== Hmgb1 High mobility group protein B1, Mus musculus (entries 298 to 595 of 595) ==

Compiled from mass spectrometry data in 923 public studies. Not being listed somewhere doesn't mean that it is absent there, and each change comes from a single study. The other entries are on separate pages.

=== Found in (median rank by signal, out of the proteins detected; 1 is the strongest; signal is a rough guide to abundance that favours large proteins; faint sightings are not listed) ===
left ventricle: #690 of 4700 (6 studies, 280 to 1900)
extensor digitorum longus muscle: #590 of 3400 (2 studies, 330 to 840)
circle of Willis: #640 of 4000 (1 study)
skeletal muscle: #560 of 3000 (16 studies, middle half 300 to 810)
periodontal ligament: #230 of 500 (1 study)
granulosa cells: #580 of 3200 (1 study)
heart infarct border zone: #560 of 2900 (1 study)
diaphragm: #820 of 6100 (1 study)
hypothalamus: #660 of 3900 (9 studies, middle half 590 to 760)
right ventricle: #750 of 4800 (4 studies, 310 to 1400)
back skin dermis: #470 of 1900 (1 study)
cardiomyocytes: #810 of 5500 (3 studies, 320 to 990)
mini-oocytes: #850 of 6000 (1 study)
prefrontal cortex: #840 of 5600 (4 studies, 460 to 920)
calvarial osteoblasts: #800 of 4800 (1 study)
cortical astrocytes: #740 of 3900 (2 studies, 290 to 1200)
ventral mesencephalon: #470 of 1500 (1 study)
cultured hippocampal neurons: #820 of 4400 (1 study)
hepatocytes: #920 of 5300 (4 studies, 220 to 1300)
KPK cells: #790 of 3700 (1 study)
nucleus pulposus: #850 of 4300 (1 study)
rectus femoris muscle: #680 of 2700 (1 study)
4-cell embryo: #820 of 3600 (2 studies, 650 to 990)
triceps brachii muscle: #620 of 2000 (1 study)
MH22a cells: #1100 of 6300 (1 study)
medial prefrontal cortex: #690 of 2400 (1 study)
cornea: #450 of 1000 (2 studies, 260 to 640)
cerebrospinal fluid: #620 of 1800 (3 studies, 300 to 770)
saliva: #780 of 2700 (1 study)
skeletal muscle fibers: #600 of 1700 (2 studies, 390 to 820)
hippocampal slice culture: #630 of 1800 (1 study)
late 2-cell embryo: #1100 of 5200 (2 studies, 710 to 1600)
thalamus: #1200 of 5200 (2 studies, 630 to 1700)
tear fluid: #590 of 1300 (2 studies, 580 to 600)
nucleus accumbens: #640 of 1500 (3 studies, 570 to 680)
oocytes: #880 of 2800 (6 studies, 260 to 1500)
caudate putamen: #650 of 1500 (1 study)
cochlea: #630 of 1300 (1 study)
late 1-cell embryo: #1300 of 5200 (2 studies, 930 to 1600)
lymph node fibroblastic reticular cells: #940 of 2800 (1 study)
KP-1 cells: #1100 of 3600 (1 study)
medial forebrain bundle: #690 of 1500 (1 study)
blood plasma: #690 of 1400 (3 studies, 31 to 980)
MII oocytes: #1300 of 5200 (3 studies, 870 to 1700)
3T3-L1 adipocytes: #1000 of 3000 (1 study)
midbrain: #1400 of 5100 (1 study)
cecal submucosal edema: #870 of 2100 (1 study)
ascites: #740 of 1500 (2 studies, 570 to 900)
Th2 cells: #1700 of 7200 (2 studies, 120 to 3200)
gastric epithelial cells: #1300 of 4400 (1 study)
reticulocytes: #910 of 1900 (1 study)
colon epithelium (Mus musculus with Citrobacter rodentium): #1700 of 6300 (1 study)
mixed forebrain culture: #1200 of 3300 (1 study)
aortic root: #1000 of 2400 (1 study)
lens fiber cells: #1100 of 2300 (1 study)
Purkinje cells: #1200 of 2600 (1 study)
ventral tegmental area: #1300 of 3200 (1 study)
lacrimal gland: #900 of 1500 (1 study)
sperm: #1600 of 4200 (3 studies, 780 to 2600)
2-cell embryo: #1200 of 2200 (1 study)
full-grown oocytes: #1500 of 3200 (2 studies, 970 to 2100)
cerebral microvessels: #1300 of 2300 (1 study)
dentate gyrus: #2100 of 3800 (2 studies, 930 to 3300)
1-cell embryo: #1700 of 2500 (1 study)

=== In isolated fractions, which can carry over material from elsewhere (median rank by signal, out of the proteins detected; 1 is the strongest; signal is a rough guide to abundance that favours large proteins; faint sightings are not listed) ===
dental epithelium, cytoplasm: #2 of 790 (1 study)
brain microvessels, microvascular fragments: #19 of 9100 (1 study)
retina outer nuclear layer, outer nuclear layer: #15 of 3200 (1 study)
MIN6 cells, extracellular vesicles: #11 of 1100 (1 study)
kidney, nuclear extract: #32 of 7200 (1 study)
lung, nuclear extract: #38 of 7400 (1 study)
liver, nuclear extract: #52 of 6500 (1 study)
early differentiated embryonic stem cells, chromatin: #43 of 4200 (1 study)
Neuro-2a cells, soluble fraction: #24 of 1300 (1 study)
MC38 cells, culture medium: #32 of 1800 (1 study)
C2C12 cells, cytoplasm: #66 of 6900 (1 study)
cortical cultures, culture medium (Mus musculus with Human alphaherpesvirus 1): #45 of 2600 (1 study)
iKras PDAC cells, RNA-bound proteins (OOPS interface): #43 of 2200 (1 study)
embryonic stem cells, nuclear extract: #57 of 3200 (2 studies, 48 to 66)
cortical cultures, culture medium: #59 of 2500 (1 study)
epiblast stem cells, chromatin: #80 of 4000 (1 study)
embryonic stem cells, chromatin: #76 of 3400 (4 studies, 19 to 86)
cortical neuron soma, soma: #100 of 5800 (1 study)
dental epithelium, nucleus: #71 of 2000 (1 study)
bone marrow, cytoplasm: #140 of 7300 (1 study)
retina photoreceptor segments, photoreceptor segments: #100 of 3000 (1 study)
bone marrow neutrophils, neutrophil extracellular traps: #150 of 4600 (1 study)
bone marrow neutrophils, neutrophil extracellular traps (Mus musculus with SFTS virus): #140 of 4200 (1 study)
cancer-associated fibroblasts, culture medium: #130 of 3400 (1 study)
frontal cortex, synaptosomes: #130 of 3000 (1 study)
embryonic stem cells, acid-extracted histones: #83 of 1200 (1 study)
cerebral cortex, cytosol: #230 of 8200 (1 study)
liver, pericentric heterochromatin: #120 of 2100 (1 study)
pancreatic cancer cells, culture medium: #140 of 2800 (1 study)
mouse embryonic fibroblasts, extracellular vesicles: #54 of 380 (1 study)
liver, post-nuclear supernatant: #170 of 3800 (1 study)
MH-S cells, extracellular vesicles: #180 of 4300 (1 study)
small intestinal epithelial cells, cytosol: #200 of 4900 (1 study)
induced regulatory T cells, cell surface: #140 of 2400 (1 study)
hippocampus, cytosol: #260 of 7800 (1 study)
brain, pericentric heterochromatin: #160 of 2800 (1 study)
pancreas, soluble fraction: #190 of 4000 (1 study)
GT1-7 cells, mitochondria: #180 of 3400 (1 study)
mesothelial cells, cytosol: #200 of 4200 (1 study)
blood serum, depleted of abundant proteins: #130 of 1700 (2 studies, 96 to 160)
blood plasma, extracellular vesicles: #120 of 1500 (1 study)
brain, RNA-bound proteins (XRNAX): #82 of 670 (1 study)
embryonic stem cells, cytosol: #200 of 3300 (1 study)
tail tendon, soluble fraction: #170 of 2600 (1 study)
pancreatic cancer cell lines, culture medium: #90 of 650 (1 study)
bone marrow, membranes: #330 of 8500 (1 study)
embryonic stem cells, nucleus: #230 of 4200 (3 studies, 61 to 260)
hepatocytes, culture medium: #150 of 1400 (1 study)
Melan-a cells, culture medium: #120 of 850 (1 study)
Neuro-2a cells, insoluble fraction: #120 of 800 (1 study)
mesothelial cells, membranes: #340 of 6000 (1 study)
RAW264.7 cells, extracellular vesicles: #140 of 930 (1 study)
stem cells, chromatin: #300 of 4300 (1 study)
heart left ventricle, soluble fraction: #290 of 3800 (1 study)
Engelbreth-Holm-Swarm sarcoma, extracellular matrix: #190 of 1600 (1 study)
embryonic fibroblasts, culture medium: #230 of 2300 (2 studies, 71 to 380)
Tm1 cells, culture medium: #150 of 940 (1 study)
tail tendon, high salt/SDS extract: #160 of 1100 (1 study)
bone marrow-derived macrophages, culture medium: #180 of 1200 (1 study)
GT1-7 cells, light organelle pellet: #300 of 3500 (1 study)
bone marrow-derived dendritic cells, phagosomes: #240 of 2300 (1 study)
hepatic stellate cells, cytosol: #300 of 3100 (1 study)
lung, soluble fraction: #240 of 1900 (1 study)
8661 pancreatic cancer cells, culture medium: #280 of 2600 (1 study)
primary neurons, culture medium: #120 of 470 (1 study)
lung, insoluble fraction: #260 of 2000 (1 study)
cytotoxic T cells, culture medium: #200 of 1000 (1 study)
Renca cells, extracellular vesicles: #180 of 840 (1 study)
small intestinal epithelial cells, membranes: #540 of 6400 (1 study)
embryonic fibroblasts, membranes: #410 of 3700 (1 study)
liver, cytoplasm: #570 of 6600 (1 study)
primary hepatocytes, culture medium: #400 of 2900 (1 study)
heart, membranes: #540 of 4900 (1 study)
liver, membranes: #480 of 3500 (1 study)
inferior colliculus, synaptosome-enriched P2 fraction: #570 of 4700 (1 study)
B16-F10 cells, protein aggregates: #310 of 1400 (1 study)
astrocytes, culture medium: #500 of 3400 (1 study)
bone marrow c-Kit+ cells, culture medium: #280 of 1000 (1 study)
gonadal white adipocytes, culture medium: #720 of 6900 (1 study)
3T3-J2 fibroblasts, culture medium: #300 of 1100 (1 study)
leptotene/zygotene spermatocytes, chromatin: #380 of 1700 (1 study)
brain and spinal cord, myelin: #640 of 4400 (1 study)
cerebellum, synaptic membranes: #550 of 3000 (1 study)
hippocampus, synaptosomes: #920 of 8100 (1 study)
iKras PDAC cells, OOPS organic phase: #520 of 2600 (1 study)
embryonic fibroblasts, cytoplasm: #460 of 2000 (1 study)
primary myoblasts, cytoplasm: #660 of 3800 (1 study)
9091 pancreatic cancer cells, culture medium: #570 of 2700 (1 study)
cerebral cortex, synaptosomes: #970 of 8100 (1 study)
brain endothelial cells, culture medium: #520 of 2000 (1 study)
MC3T3-E1 cells, matrix vesicles: #470 of 1600 (1 study)
embryonic fibroblasts, chromatin gradient fraction 4: #510 of 1900 (1 study)
brown adipose tissue, mitochondria: #780 of 4300 (1 study)
liver, extracellular matrix: #640 of 2800 (1 study)
brain, synaptosomes: #520 of 1800 (1 study)
heart, mitochondria: #610 of 2500 (2 studies, 480 to 740)
C2C12 cells, nucleus: #930 of 5800 (1 study)
E0771 LM2 cells, plasma membrane: #740 of 3300 (1 study)
intestinal organoids, mitochondria: #680 of 2700 (1 study)
embryonic stem cells, mitotic chromosomes: #740 of 3100 (1 study)
gastrocnemius muscle, soluble fraction: #1000 of 4300 (1 study)
skeletal muscle, soluble fraction: #880 of 3100 (1 study)
J774 macrophages, light membranes: #880 of 3100 (1 study)
brown adipocytes, mitochondria: #920 of 3200 (1 study)
T-cell blasts, exosomes: #980 of 3500 (1 study)
pluripotent stem cells, chromatin: #1400 of 5600 (1 study)
brain endothelial cells, extracellular vesicles: #1500 of 4900 (1 study)
striatum, synaptosomes: #1900 of 7800 (1 study)

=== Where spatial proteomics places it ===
cytoplasm: liver
nuclear chromatin: E14TG2a cells
chromatin: E14TG2a cells

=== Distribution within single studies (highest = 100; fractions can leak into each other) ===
blastocyst 100, 8-cell embryo 10, 1-cell embryo 4
spleen 100, lung 55, cerebellum 45, skeletal muscle 37, down to telencephalon 30
thymus 100, spleen 72, lung 4, kidney 3
blastocyst 100, morula 53, 8-cell embryo 39, 4-cell embryo 24, down to late 1-cell embryo 15
microglia 100, cultured microglia 17, BV-2 cells 7
cerebellum 100, hippocampus 30, cerebral cortex 28
large intestine 100, lung 98, small intestine 80, kidney 75, down to brain 34
paw skin 100, dorsal root ganglion 38, sciatic nerve 29, dorsal spinal cord 16
fractions of neural stem cells: cytosol 100, whole 62, nucleus 39
cerebellum 100, septum 45, olfactory bulb 44, striatum 36, down to hippocampus 28
fractions of 4T1 cells: small extracellular vesicles 100, 2800 g pellet 54, large extracellular vesicles 39, blebbisomes 34, down to motile vesicles 16

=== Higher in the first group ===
mouse oocytes and preimplantation embryos; 8-cell embryo vs 4-cell embryo: 1.6-fold (n=3)
secreted proteins in concentrated culture supernatant of mouse 9091 pancreatic cancer cells; trametinib plus nintedanib (3 days) vs untreated: 1.8-fold (n=3)
secreted proteins in concentrated culture supernatant of mouse 9091 pancreatic cancer cells; trametinib plus nintedanib (7 days) vs untreated: 3.7-fold (n=3)
splenic B cells from Cd23-cre mice activated for 24 h on CD40L-expressing feeder cells with IL-4; Eif4a1 knockout vs wild type: 1.5-fold (n=3)
splenic follicular B cells from mice, sorted and activated in culture with anti-IgM and IL-4 for 24 h; Myc knockout vs control: 1.8-fold (n=3)
aorta segments of adult male Apoe-/- mice; angiotensin II infusion vs saline: 1.8-fold (n=48)
primary B cells from mouse lymph nodes, activated in culture; rapamycin vs no rapamycin, both with anti-IgM + anti-CD40 + IL-4: 1.8-fold (n=3)
primary B cells from mouse lymph nodes; MYCi361 vs untreated, both activated: 1.5-fold (n=3)
blastocysts from C57BL/6J female x PWK/PhJ male mice, cultured in vitro from 8-cell embryos vs full-grown oocytes of C57BL/6J female mice; blastocyst vs full-grown oocyte: 12-fold (n=2)
cerebellar synaptosomes of postnatal day 14 mice; Cstb knockout vs wild type: 2.1-fold (n=5)
cerebellum of adult mice; insulin glargine vs vehicle, in Atm knockout: 1.6-fold (n=3)
chromatin purified by SPACE from 46C mouse embryonic stem cells; 2i + LIF medium vs serum + LIF medium: 1.8-fold (n=2)
secretome of cultured mouse dermal fibroblasts; Fbn1 G234D/G234D homozygous mutant vs wild type: 2-fold (n=3)
mouse embryonic stem cell-derived gastruloids; 96 h vs 0 h: 1.8-fold (n=3)
mouse embryonic stem cell-derived gastruloids; 120 h vs 0 h: 1.7-fold (n=3)
kidney of adult mice; unilateral ureteral obstruction vs sham operation: 1.9-fold (n=5)
liver of LAP-tTA/tetO-MYC mice; MYC-driven hepatocellular carcinoma (MYC on) vs normal liver (MYC off): 3.4-fold (n=9)
liver of Ldlr-deficient mice; high-fat diet vs regular chow diet, 6 months: 1.6-fold (n=6)
oocyte-like cells (mini-oocytes) induced in culture from mouse embryonic stem cells vs fully grown oocytes collected from ovaries of mice; 4F mini-oocytes (day 21) vs in vivo fully grown oocytes: 5.4-fold (n=3)
oocyte-like cells (mini-oocytes) induced in culture from mouse embryonic stem cells vs fully grown oocytes collected from ovaries of mice; 8F mini-oocytes (day 21) vs in vivo fully grown oocytes: 3.6-fold (n=3)
purified monocytic myeloid-derived suppressor cells differentiated ex vivo from bone marrow of C57BL/6 mice vs ex vivo differentiated bone marrow-derived myeloid cells of C57BL/6 mice cultured in B16F0-MCSF conditioned medium; monocytic MDSC vs TAM: 3.3-fold (n=3)
phagosomes isolated from RAW264.7 mouse macrophages; IFN-γ activation vs resting: 8.2-fold (n=3)
right ventricle of mice; Pkp2 conditional knockout vs control: 1.7-fold (n=5)

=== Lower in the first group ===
conditioned medium of lethally irradiated mouse 3T3-J2 fibroblast feeder cells; low-quality vs standard-quality feeder layer, medium at 16 h: 2.1-fold (n=3)
aorta of Ldlr-deficient mice; high-fat diet vs regular chow diet, 6 months: 1.7-fold (n=4)
primary B cells from mouse lymph nodes, activated in culture; LPS + IL-4 stimulation vs naive: 2.9-fold (n=3)
primary B cells from mouse lymph nodes; activated vs naive: 1.9-fold (n=3)
CD19+ B cells sorted from lymph nodes of adult C57BL/6 mice; LPS and IL-4 (24 h) vs naive: 1.9-fold (n=3)
splenic CD23+ B cells from mice, purified and stimulated in vitro; TLR9 ligand added vs none, in wild-type B cells stimulated with anti-IgM and anti-CD40: 1.5-fold (n=4)
splenic CD23+ B cells from mice, purified and stimulated in vitro; TLR9 ligand added vs none, in Rock1 knockout B cells stimulated with anti-IgM and anti-CD40: 1.4-fold (n=4)
B cells purified from lymph nodes of adult C57BL/6 mice; anti-CD40 + IL-4 (40 h) vs naive: 2.3-fold (n=3)
B cells purified from lymph nodes of adult C57BL/6 mice; anti-IgM (40 h) vs naive: 2.7-fold (n=3)
B cells purified from lymph nodes of adult C57BL/6 mice; anti-IgM + anti-CD40 (40 h) vs naive: 3.5-fold (n=3)
B cells purified from lymph nodes of adult C57BL/6 mice; anti-IgM + anti-CD40 + IL-4 (40 h) vs naive: 3-fold (n=3)
B cells purified from lymph nodes of adult C57BL/6 mice; anti-IgM + IL-4 (40 h) vs naive: 2.5-fold (n=3)
cytoplasmic fraction of bone marrow cells from INR leukemic mice co-cultured with bone marrow endothelial cells; Compound 27 Elovl1 inhibitor (5 days) vs vehicle: 1.6-fold (n=3)
brain of C57BL/6J mice; 4 weeks vs 1 week of age: 1.7-fold (n=9)
conditioned serum-free medium of differentiated C2C12 myotubes; insulin (10 nM, 6 h) vs untreated: 1.7-fold (n=5)
primary CD4+ T cells from mice transduced with an empty vector; CD3/CD28 activation for 24 h vs non-stimulated, empty vector: 1.7-fold (n=4)
primary CD4+ T cells from mice transduced with an empty vector; CD3/CD28 activation for 48 h vs non-stimulated, empty vector: 2-fold (n=4)
CD8+ T cells from wild-type mice; CD3/CD28 stimulation for 48 h vs not stimulated, Foxk1 knockout: 2.4-fold (n=4)
EpCAM+ colonic epithelial cells sorted from distal colon of C57BL/6 mice; wild-type C. rodentium-attached cells (6 dpi) vs uninfected: 2.7-fold (n=3)
EpCAM+ colonic epithelial cells sorted from distal colon of C57BL/6 mice; CRM12 C. rodentium-attached cells (6 dpi) vs uninfected: 2.4-fold (n=3)
EpCAM+ colonic epithelial cells sorted from distal colon of C57BL/6 mice; C. rodentium-attached vs non-attached cells, wild-type infection at 6 dpi: 1.8-fold (n=3)
EpCAM+ colonic epithelial cells sorted from distal colon of C57BL/6 mice; C. rodentium-attached vs non-attached cells, CRM12 infection at 6 dpi: 1.6-fold (n=3)
cultured mouse cells with wild-type ZNG1; Beng50 vs untreated, wild-type cells: 1.7-fold (n=4)
mouse embryonic fibroblasts and early iPSC colonies during reprogramming with Yamanaka factors; CYLD-deficient vs wild-type, day 3 of reprogramming: 2.7-fold (n=3)
mouse embryonic fibroblasts and early iPSC colonies during reprogramming with Yamanaka factors; CYLD-deficient vs wild-type, day 4 of reprogramming: 2.3-fold (n=3)
mouse embryonic fibroblasts and early iPSC colonies during reprogramming with Yamanaka factors; day 3 vs day 0 of reprogramming, CYLD-deficient: 1.7-fold (n=3)
heart of young mice; cardiac-specific Cox10 knockout vs wild type: 1.5-fold (n=5)
Percoll-purified mitochondria from hearts of mice; Lrpprc knockout vs control: 3.3-fold (n=3)
kidney of C57BL/6J mice; 4 weeks vs 1 week of age: 1.6-fold (n=10)
whole lenses of postnatal day 1 C57BL/6J mice vs whole lenses of embryonic day 15.5 C57BL/6J mice; postnatal day 1 vs embryonic day 15.5, wild type: 1.7-fold (n=3)
whole lenses of postnatal day 30 C57BL/6J mice vs whole lenses of postnatal day 1 C57BL/6J mice; postnatal day 30 vs postnatal day 1, wild type: 2-fold (n=3)
liver of female Lal-/- (lysosomal acid lipase-deficient) mice; lanifibranor (30 mg/kg, 21 days) vs vehicle: 1.6-fold (n=4)
cytoplasmic fraction of livers from 3-month-old C57BL/6 mice; hepatocyte-specific Atg7 knockout vs control: 2.2-fold
matrix vesicles isolated from extracellular matrix of MC3T3-E1 mouse osteoblast cultures; day 21 vs day 7 of osteogenic differentiation: 1.8-fold (n=3)
naive CD4+ T cells purified from spleens of mice; 24 h activation with anti-CD3/CD28 vs resting, young mice: 2.3-fold (n=3)
oocytes isolated from mouse ovaries; postnatal day 5 vs day 2: 1.9-fold (n=6)
oocytes isolated from mouse ovaries; postnatal day 15 vs day 10: 2.7-fold (n=6)
oocytes isolated from mouse ovaries; postnatal day 21 vs day 15: 1.9-fold (n=6)
pancreatic islets of female mice; beta-cell Vps41 knockout vs floxed control: 1.5-fold (n=3)
primary hepatocytes isolated from liver of adult male C57BL/6NTac mice and 2D-cultured vs liver of adult male C57BL/6NTac mice; 24 h 2D culture of primary hepatocytes vs whole liver: 2.2-fold (n=8)
primary myoblasts isolated from mouse gastrocnemius muscle and expanded in culture; ERK inhibitor (24 h) vs DMSO: 2.2-fold (n=3)
RAW264.7-Dox-Cas9 mouse macrophage cells with Cas9 induced by doxycycline; LPS vs untreated, in ROSA control knockout cells: 1.7-fold (n=3)
microvesicles isolated from culture medium of mouse RAW 264.7 macrophages; Mycobacterium abscessus infection vs uninfected: 1.7-fold (n=3)
retinas of young adult C57BL/6J mice raised in the dark until P28 then in cyclic light; rd10 retinal degeneration vs wild type: 1.6-fold (n=6)
flow-sorted splenic CD4+ T cells from Plasmodium chabaudi-infected mice at day 6 of infection; activated (CD11a-positive) vs control (CD11a-negative) CD4+ T cells, in wild-type mice: 2.7-fold (n=3)
flow-sorted splenic CD4+ T cells from Plasmodium chabaudi-infected mice at day 6 of infection; activated (CD11a-positive) vs control (CD11a-negative) CD4+ T cells, in P2rx7 knockout mice: 2.5-fold (n=3)
murine T cells; hypoxia vs normoxia, wild type: 1.6-fold (n=4)

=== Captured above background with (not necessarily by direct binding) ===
BioID streptavidin pull-downs from cultured mouse cortical neurons; MECP2 BioID pull-down vs luciferase BioID control: 3.6-fold (n=3)
streptavidin pull-downs of EdU-labelled DNA-bound proteins from murine polyomavirus-infected C57 mouse embryonic fibroblasts; EdU pulse vs DMSO control, harvested immediately: 4.1-fold (n=5)
streptavidin pull-downs of EdU-labelled DNA-bound proteins from murine polyomavirus-infected C57 mouse embryonic fibroblasts; EdU pulse-chase (2 h) vs DMSO control with 2 h chase: 4.9-fold (n=5)
anti-FLAG pull-downs from crosslinked chromatin of mouse embryonic stem cells; wild-type Morc3-3xFLAG rescue pull-down vs untagged control pull-down: 83-fold (n=3)
EU-RNA click-chemistry pull-downs from mouse embryonic stem cells; EU-labelled vs no-EU control, 0 h of NANOG degradation: 5.3-fold (n=3)
EU-RNA click-chemistry pull-downs from mouse embryonic stem cells; EU-labelled vs no-EU control, 2 h of NANOG degradation: 4.8-fold (n=3)
streptavidin pull-downs from mouse embryonic stem cells; ADNP-Avi-3xFLAG pull-down vs untagged control: 3.8-fold (n=3)
streptavidin pull-downs from mouse embryonic stem cells; ADNP2-Avi-3xFLAG pull-down vs untagged control: 4.5-fold (n=3)
anti-HDAC6 pull-downs from mouse fibroblast cells; HDAC6 pull-down in wild-type vs HDAC6 knockout cells, both treated with cytochalasin D: 4.5-fold (n=3)
streptavidin pull-downs from mouse N2a cells stably expressing myc-APEX2-CCNF; APEX2-CCNF biotinylation with biotin-phenol vs without biotin-phenol: 4.4-fold (n=3)
streptavidin pull-downs of biotinylated proteins from S-phase synchronized mouse NIH3T3 cells; MCM2-TurboID pull-down vs control: 3.9-fold (n=2)
streptavidin pull-downs of biotinylated proteins from S-phase synchronized mouse NIH3T3 cells; POLE3-TurboID pull-down vs control: 7.7-fold (n=2)
streptavidin pull-downs of biotinylated proteins from S-phase synchronized mouse NIH3T3 cells; POLE4-TurboID pull-down vs control: 2.3-fold (n=2)
RNA pull-downs from nuclear extract of mouse NSC-34 cells; Malat1 fragment 3 pull-down vs control RNA pull-down: 3.2-fold (n=2)
RNA pull-downs from nuclear extract of mouse NSC-34 cells; Malat1 fragment 4 pull-down vs control RNA pull-down: 3.5-fold (n=2)
anti-CHD1 pull-downs of crosslinked chromatin from mouse prostate adenocarcinoma epithelial cells vs anti-IgG pull-downs of crosslinked chromatin from mouse prostate adenocarcinoma epithelial cells; CHD1 antibody pull-down vs IgG control pull-down: 4.1-fold (n=2)
anti-FLAG pull-downs from culture supernatant of mouse SIM-A9 microglial cells with doxycycline-induced HMGB1 expression; p3xFlag-HMGB1 pull-down vs non-tagged HMGB1 control, both PBS-treated: 34-fold (n=3)
anti-FLAG pull-downs from culture supernatant of mouse SIM-A9 microglial cells with doxycycline-induced HMGB1 expression; p3xFlag-HMGB1 pull-down vs non-tagged HMGB1 control, both LPS-treated: 37-fold (n=3)

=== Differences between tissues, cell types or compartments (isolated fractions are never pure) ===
extracellular vesicles from mouse 4T1 breast cancer cells; MoVes vs small EVs: 5.5-fold lower (n=3)
extracellular vesicles from mouse 4T1 breast cancer cells; MoVes vs large EVs: 2.8-fold lower (n=3)
Mus musculus brain; pericentric heterochromatin vs whole nuclei, brain: 83-fold higher (n=3)
Mus musculus; isolated brain endothelial cells vs full brain tissue: 3.6-fold higher (n=4)
Mus musculus; cerebellum vs frontal cortex: 3.1-fold higher (n=8)
Mus musculus; GFP-positive interneurons vs GFP-negative cells, both from sham mice: 2.3-fold higher (n=6)
Mus musculus; dentate gyrus granule cells vs CA pyramidal cells: 3.2-fold higher (n=2)
Mus musculus; dorsal spinal cord vs dorsal root ganglia: 2.3-fold lower (n=6)
Mus musculus; kidney vs brain: 1.5-fold higher (n=2)
Mus musculus liver; pericentric heterochromatin vs whole nuclei, liver: 21-fold higher (n=3)
Mus musculus membranes; lung vs liver: 19-fold higher (n=3)
mouse neural stem cells; nucleus vs whole cell input: 1.6-fold lower (n=4)
mouse neural stem cells; nucleus vs cytosol: 2.7-fold lower (n=4)
Mus musculus; podocytes vs endothelial cells: 1.9-fold lower (n=5)
Mus musculus; preCFU-E vs preMegE, both wild type: 1.6-fold lower (n=3)
Mus musculus; outer nuclear layer vs photoreceptor segments, in control mice: 5.2-fold higher (n=6)
heart tissue of mice; right atrium vs right ventricle: 1.5-fold lower (n=3)
Mus musculus; epithelial cell-enriched fraction vs whole jejunum tissue: 2-fold lower (n=9)
Mus musculus T-cell blasts; TIS vs parental cell lysate: 26-fold lower (n=3)
Mus musculus T-cell blasts; exosomes vs parental cell lysate: 17-fold lower (n=3)
Mus musculus T-cell blasts; TIS vs parental cell lysate: 45-fold lower (n=3)
Mus musculus T-cell blasts; exosomes vs parental cell lysate: 5.7-fold lower (n=3)
Mus musculus; telencephalon vs cerebellum: 1.5-fold lower (n=4)

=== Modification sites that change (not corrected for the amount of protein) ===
C23 S-nitrosylation (P63158): lung of adult C57BL/6J mice; Adh5 knockout vs wild type, both PBS-treated: 1.7-fold higher (n=3)